## Cell cycle and apoptosis regulator protein 2 (CCAR2), Homo sapiens (entries 1 to 281 of 1125)

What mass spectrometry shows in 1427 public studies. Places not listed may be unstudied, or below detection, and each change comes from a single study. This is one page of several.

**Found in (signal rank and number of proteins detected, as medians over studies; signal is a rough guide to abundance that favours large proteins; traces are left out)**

* testis; no. 84 of 3900 (2 studies, 33 to 140)
* iPSC-derived neuronal cells; no. 150 of 7600 (1 study)
* KBM-7 cells; no. 160 of 7500 (1 study)
* MCF7 and T47D cells; no. 160 of 7400 (1 study)
* KYSE-270 cells; no. 170 of 8300 (1 study)
* iPSC-derived neural cells; no. 180 of 8300 (1 study)
* CHME3 cells; no. 140 of 3800 (1 study)
* giant cell tumor of bone cells; no. 200 of 7000 (1 study)
* COR-L24 cells; no. 220 of 8500 (1 study)
* 92-1 cells; no. 150 of 2900 (1 study)
* MEL202 R625G-DEG cells; no. 240 of 7900 (1 study)
* peripheral blood mononuclear cells; no. 240 of 5900 (5 studies, 91 to 1300)
* embryoid bodies; no. 260 of 7200 (1 study)
* RS4;11 cells; no. 240 of 5800 (1 study)
* SCC13 cells; no. 220 of 4400 (1 study)
* pancreatic neuroendocrine neoplasm; no. 270 of 7000 (1 study)
* fibroblasts (Homo sapiens with Human betaherpesvirus 5); no. 270 of 6900 (1 study)
* SU.86.86 cells; no. 290 of 7900 (1 study)
* Flp-In T-REx 293 cells; no. 300 of 8300 (1 study)
* MOLT-4 cells; no. 250 of 5600 (2 studies, 240 to 260)
* medulloblastoma tumor; no. 310 of 8300 (1 study)
* tumor; no. 270 of 6200 (1 study)
* cortical plate; no. 170 of 2600 (1 study)
* stem cell-derived cerebral organoids; no. 250 of 5600 (1 study)
* medulloblastoma; no. 300 of 7700 (2 studies, 290 to 300)
* NCI-H929 cells; no. 320 of 8500 (1 study)
* peripheral blood AML blasts; no. 260 of 5500 (1 study)
* EOL-1 cells; no. 270 of 5900 (1 study)
* embryonic stem cells; no. 300 of 7100 (6 studies, 97 to 960)
* B-ALL cells; no. 150 of 1800 (1 study)
* MDA-MB-435 cells; no. 160 of 2000 (1 study)
* SNU-C5 cells (Homo sapiens with Escherichia coli); no. 340 of 9100 (1 study)
* U1 cells (Homo sapiens with Human immunodeficiency virus 1); no. 290 of 6400 (1 study)
* SEM cells; no. 330 of 8100 (1 study)
* 1BR3-hTERT cells; no. 320 of 7400 (1 study)
* SNU-C5 cells; no. 330 of 8000 (1 study)
* Hep3B2.1-7 cells; no. 300 of 6600 (1 study)
* OCI-AML5 cells; no. 290 of 5900 (1 study)
* SK-N-SH cells (Homo sapiens with Severe acute respiratory syndrome coronavirus 2); no. 260 of 4600 (1 study)
* OCI-AML2 cells; no. 280 of 5200 (2 studies, 220 to 330)
* ME-1 cells; no. 290 of 5800 (1 study)
* JJN-3 cells; no. 360 of 8400 (1 study)
* 293T cells (Homo sapiens with Severe acute respiratory syndrome coronavirus 2); no. 340 of 7600 (1 study)
* GSC456 glioblastoma stem cells; no. 330 of 7000 (1 study)
* K029A cells; no. 320 of 6600 (1 study)
* ovarian clear cell carcinoma cells; no. 310 of 6100 (1 study)
* differentiated neural progenitor cells; no. 310 of 5900 (1 study)
* CHP-212 cells; no. 170 of 1900 (1 study)
* PL-21 cells; no. 300 of 5700 (1 study)
* peripheral blood leukemia cells; no. 300 of 5600 (3 studies, 280 to 380)
* OCI-AML3 cells; no. 260 of 4300 (3 studies, 260 to 910)
* Huh7 cells (Homo sapiens with MERS coronavirus); no. 340 of 6900 (1 study)
* NALM-6 cells; no. 370 of 8100 (1 study)
* HBLAK cells; no. 200 of 2400 (1 study)
* RC-K8 cells; no. 370 of 7800 (1 study)
* CD34+ hematopoietic stem/progenitor cells; no. 350 of 7000 (1 study)
* Huh7 cells (Homo sapiens with SARS coronavirus); no. 340 of 6500 (1 study)
* lentoid bodies; no. 390 of 8700 (1 study)
* MAST109 cells; no. 400 of 8700 (1 study)
* Mast97 cells; no. 400 of 8700 (1 study)
* BT-549 cells; no. 330 of 5900 (4 studies, 270 to 620)
* neural stem cells; no. 390 of 8400 (2 studies, 390 to 400)
* Kasumi-1 cells; no. 290 of 4500 (3 studies, 230 to 460)
* SF188 cells; no. 230 of 2800 (1 study)
* mesangial cells; no. 360 of 6800 (1 study)
* KG-1a cells; no. 350 of 6000 (1 study)
* ML-2 cells; no. 350 of 5800 (1 study)
* Ewing sarcoma cells; no. 390 of 7300 (1 study)
* A549-hACE2 cells (Homo sapiens with Severe acute respiratory syndrome coronavirus 2); no. 380 of 6700 (1 study)
* TT cells; no. 410 of 8100 (1 study)
* MDA-MB-231-LM2 cells; no. 340 of 5600 (1 study)
* HFFF-TERT fibroblasts (Homo sapiens with Human betaherpesvirus 5); no. 390 of 7000 (2 studies, 310 to 460)
* KCNR cells; no. 430 of 8700 (1 study)
* 22Rv1 cells; no. 330 of 5100 (9 studies, middle half 310 to 570)
* naive pluripotent stem cells; no. 300 of 4300 (1 study)
* pluripotent stem cell-derived neurons; no. 300 of 4100 (1 study)
* iPS cells; no. 270 of 3400 (5 studies, 240 to 810)
* LPS141 cells; no. 390 of 6600 (1 study)
* ALL-SIL cells; no. 270 of 3300 (1 study)
* A549-hACE2 cells; no. 390 of 6700 (1 study)
* SIG-M5 cells; no. 370 of 5800 (1 study)
* CD4+ T cells; no. 350 of 5200 (4 studies, 160 to 650)
* THP-1 macrophages (Homo sapiens with Vaccinia virus); no. 410 of 7200 (1 study)
* SH-SY5Y cells; no. 410 of 7100 (16 studies, middle half 300 to 550)
* AML blasts; no. 370 of 5800 (2 studies, 360 to 380)
* ventricular zone; no. 250 of 2600 (1 study)
* regulatory T cells; no. 280 of 3100 (1 study)
* QBI-293 cells; no. 420 of 7000 (1 study)
* SK-N-SH cells; no. 290 of 3300 (1 study)
* EA.hy926 cells; no. 450 of 7900 (2 studies, 300 to 600)
* nasal epithelium ALI culture; no. 330 of 4300 (1 study)
* Flp-In 293 cells; no. 450 of 7700 (1 study)
* SKM-1 cells; no. 400 of 6000 (1 study)
* TIG-3 cells; no. 420 of 6700 (1 study)
* conventional CD4+ T cells; no. 280 of 3000 (1 study)
* memory T cells; no. 380 of 5500 (1 study)
* naive T cells; no. 380 of 5400 (1 study)
* renal proximal tubular epithelial cells; no. 450 of 7500 (1 study)
* osteosarcoma cells; no. 430 of 7100 (1 study)
* CD4+CCR6+ T cells; no. 360 of 5000 (1 study)
* CD3+ T cells; no. 290 of 3100 (1 study)
* A549 cells (Homo sapiens with Simian adenovirus Y25 with Severe acute respiratory syndrome coronavirus 2); no. 420 of 6400 (1 study)
* SK-N-BE(2) cells (Homo sapiens with Human alphaherpesvirus 3); no. 390 of 5600 (1 study)
* peripheral blood leukocytes; no. 330 of 4100 (1 study)
* UPMD2 cells; no. 300 of 3200 (1 study)
* N/TERT-1 keratinocytes; no. 440 of 6900 (1 study)
* iPSC-derived cardiac cells; no. 440 of 6800 (1 study)
* A673 cells; no. 410 of 5900 (2 studies, 290 to 530)
* gastric cancer cell lines; no. 460 of 7500 (1 study)
* NCI-H1568 cells; no. 460 of 7200 (1 study)
* C-28/I2 cells; no. 340 of 3800 (1 study)
* SW1710 cells; no. 270 of 2500 (1 study)
* U937 cells; no. 400 of 5400 (6 studies, 210 to 1200)
* nasal epithelium ALI culture (Homo sapiens with Severe acute respiratory syndrome coronavirus 2); no. 360 of 4300 (1 study)
* renal proximal tubular epithelial cells (Homo sapiens with BK polyomavirus); no. 480 of 7500 (1 study)
* induced pluripotent stem cells; no. 460 of 7000 (20 studies, middle half 390 to 530)
* fibroblasts (Homo sapiens with Murine respirovirus); no. 470 of 7300 (1 study)
* UT-7 cells; no. 420 of 5900 (1 study)
* Ewing sarcoma xenograft tumors (Homo sapiens with Mus musculus); no. 420 of 5600 (1 study)
* Patu-T cells; no. 290 of 2800 (1 study)
* HaCaT cells (Homo sapiens with Human alphaherpesvirus 1); no. 420 of 5800 (1 study)
* chronic lymphocytic leukemia cells; no. 340 of 3800 (3 studies, 280 to 560)
* VM-Cub-1 cells; no. 280 of 2400 (1 study)
* TEX cells; no. 460 of 6800 (1 study)
* P12-ICHIKAWA cells; no. 320 of 3300 (1 study)
* iPSC-derived podocytes; no. 330 of 3400 (1 study)
* PLB-985 cells; no. 440 of 5900 (1 study)
* GP2d cells; no. 450 of 6200 (1 study)
* MM6 cells; no. 440 of 5900 (1 study)
* cortical organoids; no. 400 of 4800 (5 studies, 240 to 610)
* SW480 and SW620 cells; no. 350 of 3700 (1 study)
* LS180 cells; no. 610 of 11000 (1 study)
* 1321N1 cells; no. 610 of 11000 (1 study)
* A549 cells (Homo sapiens with Human adenovirus C serotype 5); no. 440 of 5600 (1 study)
* HLE-B3 cells; no. 400 of 4600 (1 study)
* PNT1A cells; no. 430 of 5300 (1 study)
* KARPAS-45 cells; no. 340 of 3400 (1 study)
* kidney tubular epithelial cells; no. 570 of 9200 (1 study)
* OCI-Ly1 cells; no. 530 of 7900 (1 study)
* KM12L4a cells; no. 450 of 5600 (1 study)
* SW1990 cells; no. 500 of 7000 (1 study)
* RKO cells; no. 440 of 5200 (9 studies, middle half 380 to 540)
* HEL cells; no. 450 of 5500 (1 study)
* SK-N-SH cells (Homo sapiens with Japanese encephalitis virus); no. 340 of 3200 (1 study)
* neural stem cell spheroids; no. 310 of 2600 (1 study)
* prostate cancer cells; no. 510 of 7100 (3 studies, 440 to 780)
* iPSC-derived cortical neurons; no. 450 of 5500 (2 studies, 390 to 510)
* brainstem organoids; no. 340 of 3000 (1 study)
* NCM460 cells; no. 230 of 1300 (1 study)
* HFFF2 cells (Homo sapiens with Human betaherpesvirus 5); no. 510 of 6800 (1 study)
* Mono-Mac-6 cells; no. 480 of 6000 (1 study)
* fibroblasts (Homo sapiens with human cytomegalovirus); no. 510 of 6600 (1 study)
* SD-1 cells; no. 470 of 5700 (1 study)
* H9 embryonic stem cells; no. 420 of 4600 (1 study)
* LOUCY cells; no. 380 of 3600 (1 study)
* dermal microvascular endothelial cells; no. 520 of 6700 (2 studies, 240 to 790)
* cancer cell lines; no. 530 of 6900 (2 studies, 440 to 620)
* AML cells; no. 490 of 5800 (4 studies, 310 to 680)
* HepAD38 cells; no. 420 of 4400 (1 study)
* LNCaP AI cells; no. 530 of 6700 (1 study)
* BE(2)-C cells; no. 480 of 5400 (2 studies, 330 to 620)
* Calu-3 cells (Homo sapiens with Severe acute respiratory syndrome coronavirus 2); no. 560 of 7400 (4 studies, 260 to 980)
* LUHMES cells; no. 440 of 4700 (2 studies, 400 to 480)
* pancreatic duct-like organoids; no. 460 of 5200 (2 studies, 460 to 470)
* H4 cells; no. 460 of 5100 (1 study)
* acute myeloid leukemia cells; no. 420 of 4300 (1 study)
* lymphoblastoid cells; no. 390 of 3600 (2 studies, 330 to 450)
* LM2 cells; no. 560 of 7400 (1 study)
* HFFF-TERT fibroblasts; no. 540 of 6900 (2 studies, 450 to 630)
* SK-N-SH cells (Homo sapiens with West Nile virus); no. 370 of 3200 (1 study)
* ovarian tumor; no. 560 of 7300 (3 studies, 540 to 1200)
* telencephalic organoids; no. 510 of 5900 (1 study)
* SW620 cells; no. 470 of 5000 (6 studies, 350 to 990)
* NT2-D1 cells; no. 460 of 4800 (1 study)
* MO3.13 cells; no. 290 of 1800 (4 studies, 13 to 860)
* hTERT RPE-1 cells; no. 570 of 7100 (3 studies, 460 to 1100)
* AC16 cells (Homo sapiens with Severe acute respiratory syndrome coronavirus 2); no. 440 of 4400 (1 study)
* HEL92.1.7 cells; no. 520 of 5800 (1 study)
* kidney tubules; no. 480 of 5000 (1 study)
* SK-N-BE(2) cells; no. 550 of 6600 (2 studies, 340 to 760)
* Calu-3 cells; no. 580 of 7400 (2 studies, 220 to 950)
* SET-2 cells; no. 520 of 5900 (1 study)
* UMRC-2 cells; no. 330 of 2400 (1 study)
* cultured cancer cells; no. 620 of 8300 (1 study)
* SKOV3-IP1 cells; no. 550 of 6300 (1 study)
* hESC-derived organoids; no. 580 of 7200 (1 study)
* induced regulatory T cells; no. 410 of 3500 (1 study)
* neural progenitor cells; no. 530 of 5700 (5 studies, 440 to 620)
* RD cells; no. 610 of 7700 (2 studies, 410 to 810)
* HFFF-TERT fibroblasts (Homo sapiens with Vaccinia virus); no. 580 of 6900 (2 studies, 500 to 660)
* HK-2 cells (Homo sapiens with Severe acute respiratory syndrome coronavirus 2); no. 460 of 4300 (1 study)
* Huh7 cells (Homo sapiens with Severe acute respiratory syndrome coronavirus 2); no. 540 of 5900 (2 studies, 260 to 810)
* HMC3 cells; no. 630 of 8100 (2 studies, 440 to 820)
* Hs 578T cells; no. 530 of 5600 (2 studies, 360 to 690)
* urothelial tumor cells; no. 430 of 3700 (1 study)
* MDA-MB-468 cells; no. 530 of 5600 (5 studies, 240 to 680)
* A549 cells (Homo sapiens with Influenza B virus); no. 510 of 5300 (1 study)
* skin tumor; no. 570 of 6500 (1 study)
* A549 cells; no. 550 of 6200 (32 studies, middle half 400 to 830)
* thymus; no. 390 of 3100 (1 study)
* MOLM-13 cells; no. 490 of 4800 (4 studies, 250 to 780)
* HFFF2 cells; no. 580 of 6700 (1 study)
* HEK293 Flp-In cells; no. 650 of 8400 (1 study)
* T-REx-293 cells; no. 600 of 7100 (2 studies, 340 to 850)
* PEER cells; no. 420 of 3400 (1 study)
* urothelial cells; no. 620 of 7500 (1 study)
* HCT116 cells; no. 520 of 5100 (34 studies, middle half 410 to 590)
* urothelial cells (Homo sapiens with BK polyomavirus); no. 630 of 7500 (1 study)
* CCRF-CEM cells; no. 440 of 3600 (1 study)
* LX-2 cells; no. 620 of 7300 (2 studies, 320 to 920)
* neurons; no. 550 of 5800 (1 study)
* KM12 cells; no. 540 of 5500 (2 studies, 390 to 690)
* LNCaP cells; no. 510 of 5000 (8 studies, middle half 400 to 810)
* prostate tumor orthograft (Homo sapiens with Mus musculus); no. 400 of 3000 (1 study)
* Jurkat cells; no. 550 of 5600 (19 studies, middle half 430 to 710)
* iPSC-derived astrocytes (Homo sapiens with JC polyomavirus); no. 640 of 7600 (1 study)
* ERα-CALUX cells; no. 510 of 4700 (1 study)
* OV81.2 cells; no. 630 of 7200 (1 study)
* A549 cells (Homo sapiens with Influenza A virus); no. 620 of 7100 (4 studies, 350 to 1200)
* HPB-ALL cells; no. 420 of 3200 (1 study)
* astrocytes (Homo sapiens with Human immunodeficiency virus 1 with Severe acute respiratory syndrome coronavirus 2); no. 560 of 5600 (1 study)
* NB1 cells; no. 680 of 8300 (2 studies, 350 to 1000)
* SUM159PT cells; no. 560 of 5600 (6 studies, 210 to 1300)
* urothelial tumoroids; no. 470 of 3800 (1 study)
* NT2 cells; no. 590 of 6100 (2 studies, 480 to 700)
* intestine; no. 380 of 2600 (1 study)
* iPSC-derived endothelial cells; no. 620 of 6700 (1 study)
* BT-474 cells; no. 580 of 5800 (4 studies, 220 to 940)
* OMM2.3 cells; no. 440 of 3300 (1 study)
* VCaP cells; no. 600 of 6300 (2 studies, 450 to 760)
* LM3 cells; no. 560 of 5300 (1 study)
* umbilical cord blood; no. 360 of 2200 (1 study)
* colorectal cancer organoids; no. 520 of 4600 (4 studies, 260 to 1700)
* NLF cells; no. 460 of 3600 (1 study)
* small airway; no. 390 of 2600 (1 study)
* double-positive cells; no. 580 of 5800 (1 study)
* activated CD4+ T cells; no. 450 of 3400 (1 study)
* RD cells (Homo sapiens with Enterovirus A71); no. 390 of 2600 (1 study)
* NCH82 cells; no. 390 of 2600 (1 study)
* LS1034 cells; no. 690 of 7900 (1 study)
* cervical squamous cell carcinoma cells; no. 620 of 6300 (1 study)
* WM-266-4 cells; no. 390 of 2500 (1 study)
* pericytes; no. 630 of 6500 (1 study)
* Caco-2 cells (Homo sapiens with Severe acute respiratory syndrome coronavirus 2); no. 560 of 5100 (4 studies, 340 to 640)
* Ishikawa cells; no. 580 of 5400 (2 studies, 360 to 790)
* SW480 cells; no. 630 of 6500 (9 studies, middle half 400 to 650)
* iPSC-derived cardioids; no. 530 of 4600 (1 study)
* HSB-2 cells; no. 460 of 3300 (1 study)
* WM239A cells; no. 670 of 7200 (1 study)
* CD34+ bone marrow cells; no. 510 of 4100 (1 study)
* BJ-5ta cells; no. 640 of 6400 (1 study)
* retinal pigment epithelium; no. 670 of 7100 (1 study)
* MCF7-TR cells; no. 450 of 3100 (1 study)
* honeycomb cyst airway; no. 480 of 3500 (1 study)
* enteroids; no. 640 of 6300 (1 study)
* glioblastoma cells; no. 480 of 3600 (5 studies, 430 to 1300)
* THP-1 cells; no. 540 of 4400 (19 studies, middle half 320 to 790)
* HL-60 cells; no. 540 of 4600 (6 studies, 350 to 3500)
* T-ALL cells; no. 560 of 4800 (2 studies, 260 to 860)
* iPSC-derived retinal pigment epithelium; no. 710 of 7600 (1 study)
* PeTa cells; no. 490 of 3700 (1 study)
* MOLT-16 cells; no. 470 of 3400 (1 study)
* spleen; no. 460 of 3200 (1 study)
* synovial membrane; no. 680 of 7000 (1 study)
* RH36 cells; no. 540 of 4300 (1 study)
* midbrain organoids; no. 540 of 4400 (2 studies, 270 to 810)
* SNU-423 cells; no. 670 of 6600 (1 study)
* JHOC-5 cells; no. 690 of 6900 (2 studies, 380 to 990)
* MV4-11 cells; no. 660 of 6300 (6 studies, 200 to 780)
* hepatocyte-like cells; no. 480 of 3300 (1 study)
* THP-1 cells (Homo sapiens with Semliki Forest virus); no. 590 of 4900 (1 study)
* PSN1 cells; no. 790 of 8900 (1 study)
* NBL-S cells; no. 520 of 3900 (1 study)
* U2OS cells; no. 580 of 4800 (20 studies, middle half 400 to 740)
* NB4 cells; no. 590 of 4900 (2 studies, 500 to 670)
* MIA PaCa-2 cells; no. 600 of 5100 (13 studies, middle half 490 to 780)
* NCI-H2030 cells; no. 640 of 5600 (2 studies, 480 to 790)
* CD8+ CAR-T cells; no. 680 of 6400 (1 study)
* brain endothelial cells; no. 790 of 8500 (1 study)
* mammary epithelial and breast cancer cell lines; no. 560 of 4300 (1 study)
* iPSC-derived midbrain progenitor cells; no. 700 of 6700 (1 study)